Targeted citric acid cycle metabolites in kidney of sedentary adult male F344 rats

This sample comes from the sedentary control arm of an endurance exercise study in six-month-old male Fischer 344 rats. For eight weeks the controls were placed on an unmoving treadmill, matching the handling of rats that trained at about 70% of their maximal oxygen uptake. Kidney powder was extracted with isotope-labelled internal standards and derivatized before a targeted gas chromatography–mass spectrometry assay measured citric acid cycle intermediates and a few closely linked organic and amino acids.

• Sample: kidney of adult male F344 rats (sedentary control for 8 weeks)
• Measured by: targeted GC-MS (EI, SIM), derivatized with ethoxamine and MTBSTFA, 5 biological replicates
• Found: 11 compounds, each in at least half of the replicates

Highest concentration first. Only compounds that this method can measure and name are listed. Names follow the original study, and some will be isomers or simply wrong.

Lactic acid; Glutamic acid; Aspartic acid; Malic acid; Fumaric acid; Succinic acid; Citric acid; 2-Oxoglutaric acid; cis-Aconitic acid.
2-Hydroxyglutaric acid; Isocitric acid.

Lactate and glutamate are the most abundant of the compounds measured, with aspartate, malate and fumarate next. Isocitrate sits well below citrate, and 2-oxoglutarate and cis-aconitate are minor. The assay covers only a preselected set of eleven metabolites, so these levels are relative to each other and not to the whole tissue.